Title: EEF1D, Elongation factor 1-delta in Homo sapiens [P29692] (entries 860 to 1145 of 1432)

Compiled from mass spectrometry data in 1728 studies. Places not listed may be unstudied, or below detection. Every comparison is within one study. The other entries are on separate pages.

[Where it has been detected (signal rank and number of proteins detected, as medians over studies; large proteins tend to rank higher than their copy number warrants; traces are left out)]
• appendix — no. 680 of 2000 (1 study)
• mural thrombus — no. 640 of 1700 (1 study)
• retina — no. 980 of 4100 (2 studies, 600 to 1400)
• adrenal medulla — no. 760 of 2400 (1 study)
• myocardium — no. 820 of 2800 (1 study)
• blood platelets — no. 790 of 2600 (4 studies, 560 to 980)
• CHP-212 cells — no. 690 of 1900 (1 study)
• craniopharyngioma — no. 950 of 3600 (1 study)
• intervertebral disc — no. 600 of 1400 (1 study)
• sensorimotor cortex — no. 930 of 3200 (1 study)
• intermediate monocytes — no. 1000 of 4100 (1 study)
• mammary gland — no. 500 of 950 (1 study)
• low-grade serous ovarian cancer cells — no. 950 of 3400 (1 study)
• follicular fluid — no. 520 of 980 (1 study)
• skull bone marrow — no. 1100 of 4300 (1 study)
• cerebellum — no. 1000 of 3700 (5 studies, 860 to 2000)
• MUTZ-3 cells — no. 1100 of 4200 (1 study)
• uterine fluid — no. 830 of 2400 (1 study)
• middle temporal gyrus — no. 970 of 3200 (1 study)
• cerebral cortex — no. 1200 of 4600 (6 studies, 240 to 1500)
• dorsolateral prefrontal cortex — no. 920 of 2800 (1 study)
• vertebra bone marrow — no. 1300 of 5400 (1 study)
• intracellular in epithelial cells (Pseudomonas aeruginosa with Homo sapiens) — no. 1100 of 4200 (1 study)
• motor cortex — no. 960 of 3000 (1 study)
• amnion — no. 800 of 2100 (1 study)
• tubulointerstitium — no. 630 of 1300 (1 study)
• olfactory bulb — no. 980 of 3000 (2 studies, 900 to 1000)
• CD8+ T cell clones — no. 950 of 2800 (1 study)
• white matter — no. 930 of 2600 (5 studies, 740 to 2200)
• hippocampus — no. 1200 of 4100 (4 studies, 900 to 2000)
• temporal lobe — no. 1200 of 3800 (1 study)
• dermal interstitial fluid — no. 680 of 1300 (1 study)
• drain fluid — no. 740 of 1500 (1 study)
• bile — no. 870 of 2000 (2 studies, 770 to 980)
• proximal tubular epithelial cells — no. 1600 of 6400 (1 study)
• myospheres — no. 1000 of 2500 (1 study)
• frontal cortex — no. 1300 of 3900 (4 studies, 810 to 1800)
• white blood cells — no. 960 of 2100 (2 studies, 230 to 1700)
• 3D bone model — no. 1200 of 3300 (1 study)
• aortic valve — no. 1300 of 3800 (1 study)
• HFF cells infected with parasites (Toxoplasma gondii with Homo sapiens) — no. 1300 of 4000 (1 study)
• CHME3 cells — no. 1300 of 3800 (1 study)
• prefrontal cortex — no. 880 of 1600 (3 studies, 520 to 900)
• HBLAK cells — no. 1100 of 2400 (1 study)
• mature monocyte-derived dendritic cells (Homo sapiens with human herpesvirus 1) — no. 1400 of 3800 (1 study)
• CA1 region of hippocampus — no. 1900 of 5300 (1 study)
• perirhinal cortex — no. 1800 of 4900 (1 study)
• infected red blood cells (Plasmodium falciparum with Homo sapiens) — no. 1200 of 1900 (1 study)
• monocyte-derived mature dendritic cells (Homo sapiens with Human alphaherpesvirus 2) — no. 1800 of 3900 (1 study)
• epidermis of skin equivalent — no. 1800 of 3700 (1 study)
• entorhinal cortex — no. 2000 of 4800 (1 study)
• mature monocyte-derived dendritic cells (Homo sapiens with human herpesvirus 2) — no. 1900 of 3800 (1 study)
• imBMEP-A cells — no. 1800 of 3500 (1 study)
• hematopoietic stem cells — no. 1900 of 3500 (1 study)

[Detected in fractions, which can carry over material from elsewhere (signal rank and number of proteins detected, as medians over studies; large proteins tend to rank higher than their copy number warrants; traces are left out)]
• BEAS-2B cells, nucleus — no. 34 of 3600 (1 study)
• BLaER1 cells, chromatin — no. 59 of 4800 (1 study)
• MDS-L cells, nucleus — no. 49 of 2400 (1 study)
• HEK293F cells, cytoplasm — no. 87 of 5700 (1 study)
• HEK293T cells, lysosomes — no. 61 of 2700 (1 study)
• T-47D cells, extracellular vesicles — no. 31 of 690 (1 study)
• engineered vascular tissue, soluble extract — no. 120 of 8100 (1 study)
• foreskin fibroblasts, cytoplasm — no. 98 of 5900 (1 study)
• 16HBE14o- cells, microvesicles (Homo sapiens with Mycobacteroides abscessus) — no. 100 of 4500 (1 study)
• MDA-MB-231 cells, cytosol — no. 97 of 4200 (1 study)
• U2OS cells, microtubule-enriched residue — no. 81 of 2800 (1 study)
• BEAS-2B cells, cytoplasm — no. 95 of 3800 (1 study)
• KG-1a cells, SMA-resistant membranes — no. 80 of 2700 (1 study)
• U2OS cells, mitochondria — no. 81 of 2100 (1 study)
• U2OS cells, mitochondria-enriched membranes — no. 110 of 3900 (1 study)
• U937 cells, culture medium — no. 82 of 2100 (1 study)
• glioblastoma cells, mitochondria-associated membranes — no. 160 of 7500 (1 study)
• Ewing sarcoma xenograft tumors, plasma membrane (Homo sapiens with Mus musculus) — no. 78 of 1800 (1 study)
• MEG-01 cells, secretome — no. 88 of 2300 (1 study)
• HL-60 cells, nucleus — no. 83 of 1900 (1 study)
• MIA PaCa-2 cells, membranes — no. 95 of 2300 (1 study)
• 16HBE14o- cells, microvesicles — no. 120 of 3800 (1 study)
• prostate cancer cells, culture medium — no. 120 of 3600 (2 studies, 50 to 200)
• naive pluripotent stem cells, chromatin — no. 170 of 5600 (1 study)
• MDA-MB-231 cells, membranes — no. 150 of 4300 (1 study)
• OE21 cells, culture medium — no. 81 of 1200 (1 study)
• IMR-90 cells, soluble fraction — no. 200 of 7100 (1 study)
• MHCC97L cells, extracellular vesicles — no. 90 of 1500 (1 study)
• MHCCLM3 cells, extracellular vesicles — no. 93 of 1500 (1 study)
• MCF7 cells, membrane and organelle fraction — no. 110 of 1800 (1 study)
• iPSC-derived cardiac fibroblast matrix, decellularized extracellular matrix — no. 200 of 5700 (1 study)
• SiHa cells, cytoplasm — no. 120 of 2200 (1 study)
• A549 cells, early endosomes (Homo sapiens with Influenza A virus) — no. 230 of 7400 (1 study)
• pancreatic cells, culture medium — no. 52 of 370 (1 study)
• fibroblasts, organelles (Homo sapiens with Murine respirovirus) — no. 220 of 6700 (1 study)
• umbilical vein endothelial cells, mitochondria (Homo sapiens with Acinetobacter baumannii) — no. 140 of 2600 (1 study)
• HEK293 cells, culture medium — no. 140 of 2500 (1 study)
• HEK293F cells, sucrose cushion pellet — no. 130 of 2000 (1 study)
• engineered vascular tissue, ECM-enriched extract (guanidine) — no. 250 of 7800 (1 study)
• apoptotic bodies, extracellular vesicles — no. 140 of 2200 (1 study)
• HAP1 cells, mitochondria — no. 150 of 2700 (1 study)
• HIPEC cells, extracellular vesicles — no. 140 of 2200 (1 study)
• A549 cells, late endosomes (Homo sapiens with Influenza A virus) — no. 250 of 7200 (1 study)
• endothelial cells, soluble fraction — no. 69 of 530 (1 study)
• AC16 cells, extracellular vesicles — no. 140 of 2000 (1 study)
• fibroblasts, organelles — no. 250 of 6700 (1 study)
• HEK293F cells, cytosol — no. 170 of 2900 (1 study)
• HEK293T cells, microsomes — no. 250 of 6400 (1 study)
• MDA-MB-231 cells, nucleus — no. 220 of 4600 (1 study)
• HUVEC, culture medium — no. 180 of 3100 (1 study)
• 16HBE14o- cells, extracellular vesicles — no. 110 of 1200 (1 study)
• A549 cells, nucleus — no. 120 of 1500 (1 study)
• pancreatic ductal adenocarcinoma cells, secretome — no. 180 of 3100 (1 study)
• kidney organoids, cellular fraction — no. 210 of 4100 (1 study)
• HEK293 cells, soluble fraction — no. 220 of 4300 (1 study)
• breast cancer cell lines, culture medium — no. 130 of 1500 (1 study)
• cancer-associated myofibroblasts, culture medium — no. 110 of 1000 (1 study)
• 3D bone model, culture medium — no. 160 of 2300 (1 study)
• Expi293F cells, extracellular vesicles — no. 180 of 2900 (1 study)
• MDA-MB-231 cells, sheddome supernatant — no. 150 of 2100 (1 study)
• pancreatic stellate cells, culture medium — no. 160 of 2100 (1 study)
• HD-MB03 cells, nucleus — no. 160 of 2200 (1 study)
• HEK293F cells, microsomes — no. 210 of 3500 (1 study)
• HS-5 cells, culture medium — no. 160 of 1900 (1 study)
• BxPC-3 cells, culture medium — no. 180 of 2600 (1 study)
• MT-2 cells, culture medium (Homo sapiens with human T-lymphotropic virus 1) — no. 110 of 830 (1 study)
• MCF-7 cells, extracellular vesicles — no. 170 of 2000 (4 studies, 92 to 360)
• U2OS cells, mitochondrial membranes — no. 230 of 3600 (1 study)
• vascular smooth muscle cells, extracellular vesicles — no. 240 of 3900 (1 study)
• HCT116 cells, cytoplasm — no. 210 of 3000 (2 studies, 140 to 280)
• virions (Zaire ebolavirus with Homo sapiens) — no. 230 of 3300 (1 study)
• breast cancer bone metastatic cells, Dact1 condensates — no. 130 of 1100 (1 study)
• HepG2 cells, culture medium — no. 140 of 1100 (1 study)
• WI-26 fibroblasts, culture medium — no. 180 of 2000 (1 study)
• brain microvascular endothelial cells, extracellular vesicles — no. 190 of 2200 (2 studies)
• HBEC34-KT cells, culture medium — no. 150 of 1400 (1 study)
• THP-1 cells, culture medium — no. 180 of 2000 (1 study)
• myeloma plasma cells, cell surface — no. 190 of 2000 (1 study)
• HEK293T cells, gel filtration complex fractions — no. 170 of 1500 (1 study)
• HEK293 cells, cytosol — no. 260 of 3500 (1 study)
• Jurkat cells, extracellular vesicles — no. 240 of 3100 (2 studies, 160 to 330)
• K562 cells, lysosomal insoluble fraction — no. 270 of 3600 (1 study)
• U2OS cells, nucleus — no. 220 of 2300 (2 studies, 180 to 260)
• fibroblasts, nucleus (Homo sapiens with Murine respirovirus) — no. 380 of 6600 (1 study)
• induced pluripotent stem cells, culture medium — no. 190 of 1600 (1 study)
• SK-OV-3 cells, extracellular vesicles — no. 160 of 1200 (1 study)
• HNSCC cell lines, culture medium — no. 260 of 3000 (1 study)
• HEK293 cells, nucleoplasm — no. 290 of 3700 (2 studies, 260 to 320)
• Capan-2 cells, culture medium — no. 110 of 560 (1 study)
• tumoroids, culture medium — no. 130 of 760 (1 study)
• lung cancer cell lines, culture medium — no. 310 of 4100 (1 study)
• THP-1 macrophages, culture medium — no. 150 of 970 (3 studies, 62 to 280)
• MHCC97L cells, culture medium — no. 170 of 1100 (1 study)
• fibroblasts, nucleus — no. 410 of 6600 (1 study)
• fibroblasts, mitochondria — no. 250 of 2300 (1 study)
• MCF7 cells, nucleus — no. 160 of 980 (1 study)
• KBM-7 cells, chromatin — no. 290 of 3200 (1 study)
• ASC52telo cells, extracellular vesicles — no. 320 of 3700 (1 study)
• SH-SY5Y cells, extracellular neuromelanin-like granules — no. 230 of 1900 (1 study)
• SU-DHL-5 cells, chromatin — no. 310 of 3400 (1 study)
• HCT116 cells, culture medium — no. 260 of 2400 (2 studies, 240 to 280)
• NCCIT cells, membranes — no. 310 of 3400 (1 study)
• NGP cells, plasma membrane — no. 400 of 5500 (1 study)
• Huh7 cells, cytoplasm — no. 420 of 5700 (1 study)
• iPSC-derived cardiomyocytes, culture medium — no. 220 of 1500 (1 study)
• HEK293F cells, nucleus — no. 400 of 5100 (1 study)
• fibroblasts, cytosol — no. 440 of 6100 (1 study)
• KU812 cells, RNA-binding proteome — no. 210 of 1400 (1 study)
• neutrophils, cytosol — no. 220 of 1500 (1 study)
• MIA PaCa-2 cells, culture medium — no. 290 of 2500 (3 studies, 130 to 310)
• NLF cells, plasma membrane — no. 380 of 4300 (1 study)
• colorectal cancer organoids, culture medium — no. 350 of 3700 (1 study)
• Kelly cells, plasma membrane — no. 330 of 3400 (1 study)
• HCT116 cells, extracellular vesicles — no. 250 of 1800 (1 study)
• K562 cells, NP-40-soluble fraction — no. 430 of 5400 (1 study)
• activated naive B cells, cytoplasm — no. 140 of 560 (1 study)
• circulating angiogenic cells, culture medium — no. 200 of 1100 (1 study)
• fibroblasts, cytosol (Homo sapiens with Murine respirovirus) — no. 460 of 5900 (1 study)
• Jurkat cells, SMA-resistant membranes — no. 240 of 1500 (1 study)
• PANC-1 cells, culture medium — no. 290 of 2200 (2 studies, 230 to 350)
• H2228 cells, culture medium — no. 220 of 1300 (1 study)
• rhabdomyosarcoma cells, membranes — no. 410 of 4500 (1 study)
• SW480 cells, extracellular vesicles — no. 290 of 2000 (1 study)
• Huh7 cells, polysomes — no. 200 of 990 (1 study)
• fetal cortex cerebroids, cellular CHAPS-soluble fraction — no. 340 of 2700 (1 study)
• H1975 cells, culture medium — no. 230 of 1200 (1 study)
• iPSC-derived astrocytes, culture medium — no. 370 of 3100 (1 study)
• RKO cells, culture medium — no. 310 of 2200 (1 study)
• colorectal cancer cell lines, culture medium — no. 430 of 4100 (1 study)
• HCT116 cells, nucleus — no. 380 of 3100 (4 studies, 180 to 720)
• MIA PaCa-2 cells, soluble fraction — no. 300 of 2000 (1 study)
• dental pulp stem cells, culture medium — no. 320 of 2300 (1 study)
• HEK293T cells, FUS droplets — no. 330 of 2400 (1 study)
• aorta, anion exchange early peak — no. 240 of 1200 (1 study)
• glioblastoma cells, culture medium — no. 340 of 2300 (2 studies, 200 to 470)
• IMR-90 cells, lysosomes — no. 250 of 1300 (1 study)
• cancer-associated fibroblasts, culture medium — no. 450 of 4100 (1 study)
• A431 cells, culture medium — no. 240 of 1100 (1 study)
• BJ fibroblasts, protein aggregates — no. 270 of 1500 (1 study)
• HEK293 cells, mitochondria — no. 410 of 3400 (5 studies, 320 to 950)
• NB-19 cells, culture medium — no. 200 of 750 (1 study)
• LoVo cells, extracellular vesicles — no. 320 of 2000 (1 study)
• IMR-5 cells, plasma membrane — no. 480 of 4500 (1 study)
• Huh7 cells, polysomes (Homo sapiens with Zika virus) — no. 220 of 960 (1 study)
• MDA-MB-231 cells, extracellular vesicles — no. 320 of 2000 (3 studies, 320 to 460)
• Kelly cells, culture medium — no. 190 of 690 (1 study)
• metastatic melanoma tissue, extracellular vesicles — no. 570 of 6000 (1 study)
• kidney organoids, extracellular matrix — no. 440 of 3500 (1 study)
• pancreatic cancer cell lines, cell surface — no. 440 of 3600 (1 study)
• liver, RIPA-soluble fraction — no. 360 of 2200 (1 study)
• substantia nigra, neuromelanin granules — no. 320 of 1800 (1 study)
• MM.1S cells, cell surface — no. 410 of 2900 (1 study)
• pancreatic cancer cell lines, culture medium — no. 410 of 2900 (2 studies, 360 to 460)
• H1299 cells, nuclear inclusions — no. 440 of 3300 (1 study)
• myotubes, culture medium — no. 380 of 2500 (1 study)
• HIPEC cells, extracellular vesicles (Homo sapiens with Human betaherpesvirus 5) — no. 370 of 2300 (1 study)
• iPSC-derived astrocytes, extracellular vesicles — no. 410 of 2700 (1 study)
• MCF10A cells, extracellular vesicles — no. 360 of 2100 (1 study)
• lung, soluble fraction — no. 380 of 2300 (1 study)
• HaCaT cells, culture medium — no. 270 of 1200 (2 studies, 240 to 310)
• angular gyrus, sarkosyl-insoluble fraction — no. 680 of 7500 (1 study)
• K562 cells, lysosomes — no. 480 of 3700 (1 study)
• COLO 205 cells, culture medium — no. 370 of 2200 (1 study)
• Caco-2 cells, culture medium — no. 360 of 2100 (2 studies, 270 to 450)
• HUVEC, extracellular matrix deposit — no. 330 of 1700 (1 study)
• trophectoderm stem cells, nanovesicles — no. 360 of 2100 (1 study)
• SW480 cells, culture medium — no. 490 of 3700 (2 studies, 400 to 580)
• neuroblastoma tumoroids, culture medium — no. 280 of 1200 (1 study)
• COLO 205 cells, extracellular vesicles — no. 370 of 2100 (1 study)
• L363 cells, cell surface — no. 440 of 3000 (1 study)
• LAPC-4 cells, extracellular vesicles — no. 620 of 5600 (1 study)
• LN-308 cells, culture medium — no. 270 of 1100 (1 study)
• LoVo cells, culture medium — no. 380 of 2100 (1 study)
• adipocytes, culture medium — no. 330 of 1600 (1 study)
• DOK cells, migrasomes — no. 400 of 2300 (1 study)
• HCT116 cells, membranes — no. 470 of 3100 (2 studies, 330 to 610)
• HEK293 cells, chromatin — no. 560 of 4500 (1 study)
• coronary artery endothelial cells, nucleus — no. 290 of 1200 (1 study)
• aorta, anion exchange late peak — no. 290 of 1200 (1 study)
• SH-SY5Y cells, plasma membrane — no. 580 of 4600 (1 study)
• neuroblastoma xenograft, plasma membrane — no. 570 of 4300 (1 study)
• NBL-S cells, plasma membrane — no. 610 of 4800 (1 study)
• keratinocytes, integrin adhesion complexes — no. 330 of 1500 (1 study)
• JEG-3 cells, extracellular vesicles (Homo sapiens with Zika virus) — no. 360 of 1600 (1 study)
• HL-60 cells, SMA-resistant membranes — no. 330 of 1400 (1 study)
• PC-3 cells, membranes — no. 600 of 4600 (1 study)
• MDA-MB-231 cells, mitochondria — no. 410 of 2100 (1 study)
• HT-29 cells, extracellular vesicles — no. 430 of 2300 (1 study)
• pancreatic cancer cell lines, nucleus — no. 470 of 2800 (1 study)
• HF-TERT fibroblasts, cell surface (Homo sapiens with human cytomegalovirus) — no. 370 of 1700 (1 study)
• mesenchymal stem cells, culture medium — no. 280 of 950 (1 study)
• SK-N-AS cells, plasma membrane — no. 610 of 4400 (1 study)
• RPMI 8226 cells, cell surface — no. 500 of 2900 (2 studies, 430 to 560)
• Jurkat cells, nucleus — no. 410 of 1900 (1 study)
• MDA-MB-231 cells, culture medium — no. 490 of 2700 (3 studies, 420 to 580)
• pancreatic cancer cells, culture medium — no. 340 of 1300 (1 study)
• umbilical vein endothelial cells, mitochondria — no. 510 of 2900 (1 study)
• MOLM-13 cells, mitochondria — no. 440 of 2100 (1 study)
• JEG-3 cells, extracellular vesicles — no. 380 of 1600 (1 study)
• T128 cells, cell surface — no. 500 of 2800 (1 study)
• SUIT-2 cells, culture medium — no. 420 of 1900 (1 study)
• H522 cells, culture medium — no. 340 of 1300 (1 study)
• RL95-2 cells, extracellular vesicles — no. 370 of 1400 (1 study)
• bronchoalveolar lavage fluid, depleted of abundant proteins — no. 400 of 1700 (1 study)
• BV-173 cells, cell surface — no. 490 of 2500 (1 study)
• MDA-MB-468 cells, culture medium — no. 490 of 2400 (1 study)
• HT-29 cells, culture medium — no. 460 of 2200 (1 study)
• fibroblasts, mitochondria-enriched membranes — no. 550 of 3100 (1 study)
• KE-37 cells, centrosomes — no. 550 of 3000 (1 study)
• RPE1 cells, chromatin — no. 690 of 4600 (1 study)
• nasal epithelial cells, mucus — no. 640 of 4000 (1 study)
• MRC-5 cells, membranes — no. 440 of 1800 (2 studies, 250 to 630)
• IMR-90 cells, insoluble fraction — no. 890 of 7300 (1 study)
• trophectoderm stem cells, extracellular vesicles — no. 500 of 2300 (1 study)
• MIHA cells, extracellular vesicles — no. 450 of 1800 (1 study)
• HEK293 cells, Sarkosyl-soluble fraction — no. 610 of 3300 (1 study)
• bronchial epithelial cells, mucus — no. 670 of 4000 (1 study)
• RPE1 cells, DNA-protein cross-links — no. 500 of 2200 (1 study)
• fetal cortex cerebroids, soluble ECM fraction — no. 570 of 2800 (1 study)
• HEK293T cells, extracellular vesicles — no. 630 of 3400 (2 studies, 620 to 630)
• HEK293T cells, mitochondria — no. 580 of 2800 (1 study)
• N/TERT keratinocytes, cell surface — no. 580 of 2800 (1 study)
• OMM2.5 cells, extracellular vesicles — no. 440 of 1600 (1 study)
• pancreatic cancer stem cells, culture medium — no. 420 of 1400 (1 study)
• blood plasma, extracellular vesicles — no. 460 of 1700 (2 studies, 180 to 740)
• myoblasts, membranes — no. 620 of 3000 (1 study)
• fibroblasts, culture medium — no. 470 of 1700 (1 study)
• virions (Human betaherpesvirus 5 with Homo sapiens) — no. 550 of 2300 (2 studies, 300 to 800)
• HEK293 cells, polysome fractions 11-20 — no. 550 of 2300 (1 study)
• SK-N-BE(2)-C cells, plasma membrane — no. 820 of 4900 (1 study)
• breast fibroblasts, extracellular vesicles — no. 510 of 1900 (1 study)
• liver, microsomes — no. 740 of 3800 (1 study)